**Late-onset Alzheimer's disease versus age-matched elderly controls: human temporal cortex proteome**

Grey matter from the post-mortem middle temporal lobe of people with late-onset Alzheimer's disease, who died aged about 85 to 96, was compared with that of cognitively unimpaired donors of the same age. Alzheimer's disease is marked by amyloid-beta plaques, tau tangles, synapse loss and glial activation. A custom search entry captures amyloid-beta peptides.

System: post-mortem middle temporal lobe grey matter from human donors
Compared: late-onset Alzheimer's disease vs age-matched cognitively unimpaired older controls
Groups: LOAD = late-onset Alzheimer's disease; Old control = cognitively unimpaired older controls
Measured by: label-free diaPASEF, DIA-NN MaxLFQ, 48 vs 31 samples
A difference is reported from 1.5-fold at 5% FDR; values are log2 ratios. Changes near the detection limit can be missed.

Of 5460 proteins tested, 176 were higher and 12 lower in “LOAD” than in “Old control”.

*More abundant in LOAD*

| Symbol | Protein | Log2 fold change |
| --- | --- | --- |
| COL25A1 | Collagen alpha-1(XXV) chain | +2.5 |
| CD44 | CD44 antigen | +1.9 |
| UNC13D | Protein unc-13 homolog D | +1.6 |
| GMPR | GMP reductase 1 | +1.6 |
| TNC | Tenascin | +1.6 |
| NCOR1 | Nuclear receptor corepressor 1 | +1.5 |
| ICAM1 | Intercellular adhesion molecule 1 | +1.4 |
| INTS3 | Integrator complex subunit 3 | +1.4 |
| MESD | LRP chaperone MESD | +1.4 |
| GPNMB | Isoform of Q14956, Glycoprotein nmb | +1.2 |
| HLA-DRA | HLA class II histocompatibility antigen, DR alpha chain | +1.2 |
| C4A | Isoform of P0C0L4, Complement C4-A | +1.2 |
| APCS | Serum amyloid P-component | +1.2 |
| CAPS | Calcyphosin | +1.1 |
| PPIA | Peptidyl-prolyl cis-trans isomerase A | +1.1 |
| BDH2 | Dehydrogenase/reductase SDR family member 6 | +1.1 |
| PHYHD1 | Phytanoyl-CoA dioxygenase domain-containing protein 1 | +1.1 |
| LGALS3 | Galectin-3 | +1.1 |
| GFAP | Glial fibrillary acidic protein | +1.0 |
| SCIN | Scinderin | +1.0 |
| LAP3 | Cytosol aminopeptidase | +1.0 |
| FGF1 | Fibroblast growth factor 1 | +1.0 |
| QPRT | Nicotinate-nucleotide pyrophosphorylase [carboxylating] | +1.0 |
| MSN | Moesin | +1.0 |
| ENTPD2 | Ectonucleoside triphosphate diphosphohydrolase 2 | +1.0 |
| CAPG | Macrophage-capping protein | +1.0 |
| C4B | Complement C4-B | +1.0 |
| PNPO | Pyridoxine-5'-phosphate oxidase | +0.9 |
| IGHG2 | Immunoglobulin heavy constant gamma 2 | +0.9 |
| FHL1 | Four and a half LIM domains protein 1 | +0.9 |
| HP | Haptoglobin | +0.9 |
| PRDX6 | Peroxiredoxin-6 | +0.9 |
| MX1 | Interferon-induced GTP-binding protein Mx1 | +0.9 |
| VIM | Vimentin | +0.9 |
| CSTB | Cystatin-B | +0.9 |
| TYMP | Thymidine phosphorylase | +0.9 |
| ENO1 | Alpha-enolase | +0.9 |
| CSRP1 | Cysteine and glycine-rich protein 1 | +0.9 |
| HINT1 | Adenosine 5'-monophosphoramidase HINT1 | +0.9 |
| TPPP3 | Tubulin polymerization-promoting protein family member 3 | +0.9 |
| MATN2 | Matrilin-2 | +0.9 |
| BLVRB | Flavin reductase (NADPH) | +0.9 |
| CPNE3 | Copine-3 | +0.9 |
| CRABP1 | Cellular retinoic acid-binding protein 1 | +0.9 |
| BBOX1 | Gamma-butyrobetaine dioxygenase | +0.9 |
| HSPB1 | Heat shock protein beta-1 | +0.9 |
| ITPKB | Inositol-trisphosphate 3-kinase B | +0.9 |
| UBC | Isoform of P0CG48, Ubiquitin C | +0.9 |
| IGKC | Immunoglobulin kappa constant | +0.9 |
| FAH | Fumarylacetoacetase | +0.9 |
| NDP | Norrin | +0.9 |
| LGALS9 | Galectin-9 | +0.9 |
| CA2 | Carbonic anhydrase 2 | +0.8 |
| CZIB | CXXC motif containing zinc binding protein | +0.8 |
| APP | Amyloid-beta precursor protein | +0.8 |
| CTSH | Pro-cathepsin H | +0.8 |
| DBI | Acyl-CoA-binding protein | +0.8 |
| BAG3 | BAG family molecular chaperone regulator 3 | +0.8 |
| USP54 | Ubiquitin carboxyl-terminal hydrolase 54 | +0.8 |
| SMOC1 | SPARC-related modular calcium-binding protein 1 | +0.8 |
| IGHG1 | Immunoglobulin heavy constant gamma 1 | +0.8 |
| ITGA3 | Integrin alpha-3 | +0.8 |
| HTRA1 | Serine protease HTRA1 | +0.8 |
| MIF | Macrophage migration inhibitory factor | +0.8 |
| SQSTM1 | Sequestosome-1 | +0.8 |
| ARHGDIA | Rho GDP-dissociation inhibitor 1 | +0.8 |
| HEBP2 | Heme-binding protein 2 | +0.8 |
| PCBD1 | Pterin-4-alpha-carbinolamine dehydratase | +0.8 |
| PCYT2 | Ethanolamine-phosphate cytidylyltransferase | +0.8 |
| PPA1 | Inorganic pyrophosphatase | +0.8 |
| PLCD1 | 1-phosphatidylinositol 4,5-bisphosphate phosphodiesterase delta-1 | +0.8 |
| MTAP | S-methyl-5'-thioadenosine phosphorylase | +0.8 |
| FTL | Ferritin light chain | +0.8 |
| ARHGEF10 | Rho guanine nucleotide exchange factor 10 | +0.8 |
| PADI2 | Protein-arginine deiminase type-2 | +0.8 |
| MAPT | Microtubule-associated protein tau | +0.8 |
| S100A6 | Protein S100-A6 | +0.8 |
| SYNM | Synemin | +0.8 |
| SORD | Sorbitol dehydrogenase | +0.8 |
| PDLIM4 | PDZ and LIM domain protein 4 | +0.8 |
| ALB | Albumin | +0.8 |
| AKR1B1 | Aldo-keto reductase family 1 member B1 | +0.8 |
| CBR1 | Carbonyl reductase [NADPH] 1 | +0.8 |
| PAFAH1B3 | Platelet-activating factor acetylhydrolase IB subunit alpha1 | +0.8 |
| EZR | Ezrin | +0.7 |
| FERMT3 | Fermitin family homolog 3 | +0.7 |
| CP | Ceruloplasmin | +0.7 |
| MDP1 | Magnesium-dependent phosphatase 1 | +0.7 |
| CA1 | Carbonic anhydrase 1 | +0.7 |
| IGHA1 | Immunoglobulin heavy constant alpha 1 | +0.7 |
| SDSL | Serine dehydratase-like | +0.7 |
| PGAM1 | Phosphoglycerate mutase 1 | +0.7 |
| LTF | Lactotransferrin | +0.7 |
| FKBP1A | Peptidyl-prolyl cis-trans isomerase FKBP1A | +0.7 |
| PRDX1 | Peroxiredoxin-1 | +0.7 |
| CA8 | Carbonic anhydrase-related protein | +0.7 |
| ABHD14B | Putative protein-lysine deacylase ABHD14B | +0.7 |
| ALDH7A1 | Alpha-aminoadipic semialdehyde dehydrogenase | +0.7 |
| CLIC1 | Chloride intracellular channel protein 1 | +0.7 |
| RENBP | N-acylglucosamine 2-epimerase | +0.7 |
| GATD3B | Putative glutamine amidotransferase-like class 1 domain-containing protein 3B, mitochondrial | +0.7 |
| CTSZ | Cathepsin Z | +0.7 |
| TGFBI | Transforming growth factor-beta-induced protein ig-h3 | +0.7 |
| AKR1A1 | Aldo-keto reductase family 1 member A1 | +0.7 |
| DDT | D-dopachrome decarboxylase | +0.7 |
| ASRGL1 | Isoaspartyl peptidase/L-asparaginase | +0.7 |
| RDX | Radixin | +0.7 |
| PNP | Purine nucleoside phosphorylase | +0.7 |
| ESD | S-formylglutathione hydrolase | +0.7 |
| AKR1C3 | Aldo-keto reductase family 1 member C3 | +0.7 |
| AHNAK | Neuroblast differentiation-associated protein AHNAK | +0.7 |
| H1-5 | Histone H1.5 | +0.7 |
| ERBIN | Erbin | +0.7 |
| ANXA1 | Annexin A1 | +0.7 |
| TBXAS1 | Thromboxane-A synthase | +0.7 |
| PDLIM3 | PDZ and LIM domain protein 3 | +0.7 |
| NQO1 | NAD(P)H dehydrogenase [quinone] 1 | +0.7 |
| MNDA | Myeloid cell nuclear differentiation antigen | +0.7 |
| GYG1 | Glycogenin-1 | +0.7 |
| S100A8 | Protein S100-A8 | +0.7 |
| ACAT2 | Acetyl-CoA acetyltransferase, cytosolic | +0.7 |
| HLA-DRB1 | HLA class II histocompatibility antigen, DRB1 beta chain | +0.7 |
| CD109 | CD109 antigen | +0.7 |
| IRAG1 | Inositol 1,4,5-triphosphate receptor associated 1 | +0.7 |
| SOD3 | Extracellular superoxide dismutase [Cu-Zn] | +0.7 |
| SERPINC1 | Antithrombin-III | +0.7 |
| PLCD3 | 1-phosphatidylinositol 4,5-bisphosphate phosphodiesterase delta-3 | +0.7 |
| TRIM47 | E3 ubiquitin-protein ligase TRIM47 | +0.7 |
| TJP2 | Tight junction protein 2 | +0.7 |
| C1S | Complement C1s subcomponent | +0.7 |
| PRKG1 | cGMP-dependent protein kinase 1 | +0.7 |
| TANGO2 | Transport and Golgi organization protein 2 homolog | +0.7 |
| LHPP | Phospholysine phosphohistidine inorganic pyrophosphate phosphatase | +0.7 |
| ARRB1 | Beta-arrestin-1 | +0.6 |
| PSAP | Prosaposin | +0.6 |
| ZC3HAV1 | Zinc finger CCCH-type antiviral protein 1 | +0.6 |
| L3HYPDH | Trans-3-hydroxy-L-proline dehydratase | +0.6 |
| HSPB8 | Heat shock protein beta-8 | +0.6 |
| ISOC1 | Isochorismatase domain-containing protein 1 | +0.6 |
| PHYKPL | 5-phosphohydroxy-L-lysine phospho-lyase | +0.6 |
| PALLD | Palladin | +0.6 |
| ALAD | Delta-aminolevulinic acid dehydratase | +0.6 |
| AKR7A2 | Aflatoxin B1 aldehyde reductase member 2 | +0.6 |
| DNPH1 | 5-hydroxymethyl-dUMP N-hydrolase | +0.6 |
| FN3KRP | Ketosamine-3-kinase | +0.6 |
| CNN3 | Calponin-3 | +0.6 |
| SIK2 | Serine/threonine-protein kinase SIK2 | +0.6 |
| HRG | Histidine-rich glycoprotein | +0.6 |
| ANO6 | Anoctamin-6 | +0.6 |
| SUMO2 | Small ubiquitin-related modifier 2 | +0.6 |
| DTD1 | D-aminoacyl-tRNA deacylase 1 | +0.6 |
| GSTM1 | Glutathione S-transferase Mu 1 | +0.6 |
| SERPINA3 | Alpha-1-antichymotrypsin | +0.6 |
| CNDP2 | Cytosolic non-specific dipeptidase | +0.6 |
| ACAA1 | 3-ketoacyl-CoA thiolase, peroxisomal | +0.6 |
| GC | Vitamin D-binding protein | +0.6 |
| AKR1C2 | Aldo-keto reductase family 1 member C2 | +0.6 |
| PRDX5 | Peroxiredoxin-5, mitochondrial | +0.6 |
| HADH | Hydroxyacyl-coenzyme A dehydrogenase, mitochondrial | +0.6 |
| FAHD2A | Oxaloacetate tautomerase FAHD2A, mitochondrial | +0.6 |
| IDH1 | Isocitrate dehydrogenase [NADP] cytoplasmic | +0.6 |
| FLNA | Filamin-A | +0.6 |
| HSD17B10 | 3-hydroxyacyl-CoA dehydrogenase type-2 | +0.6 |
| GPT | Alanine aminotransferase 1 | +0.6 |
| PTGR1 | Prostaglandin reductase 1 | +0.6 |
| KANK2 | KN motif and ankyrin repeat domain-containing protein 2 | +0.6 |
| IGLC2 | Immunoglobulin lambda constant 2 | +0.6 |
| SRI | Sorcin | +0.6 |
| KNG1 | Kininogen-1 | +0.6 |
| DYNLL1 | Dynein light chain 1, cytoplasmic | +0.6 |
| COLEC12 | Collectin-12 | +0.6 |
| HSPB6 | Heat shock protein beta-6 | +0.6 |
| PFN1 | Profilin-1 | +0.6 |
| RASA4B | Ras GTPase-activating protein 4B | +0.6 |
| ECHDC1 | Ethylmalonyl-CoA decarboxylase | +0.6 |
| NUDT5 | ADP-sugar pyrophosphatase | +0.6 |

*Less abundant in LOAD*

| Gene | Description | Log2 fold change |
| --- | --- | --- |
| NPTX2 | Neuronal pentraxin-2 | -1.3 |
| RPH3A | Rabphilin-3A | -0.9 |
| MLIP | Muscular LMNA-interacting protein | -0.8 |
| SYT12 | Synaptotagmin-12 | -0.8 |
| OLFM1 | Noelin | -0.7 |
| NRN1 | Neuritin | -0.7 |
| PCSK1 | Neuroendocrine convertase 1 | -0.7 |
| ACTN2 | Alpha-actinin-2 | -0.7 |
| OLFM3 | Noelin-3 | -0.7 |
| GFRA2 | GDNF family receptor alpha-2 | -0.7 |
| PRR7 | Proline-rich protein 7 | -0.6 |
| CPLX1 | Complexin-1 | -0.6 |

The top increase is COL25A1, a collagen known to deposit in amyloid plaques. It is joined by the amyloid-beta peptide entry, serum amyloid P, complement C4 and microglial or astrocytic proteins such as HLA-DRA, GPNMB, CD44 and GFAP. Decreases are few and are led by the activity-regulated synaptic protein NPTX2, with rabphilin-3A, neuritin and complexin-1 also lower.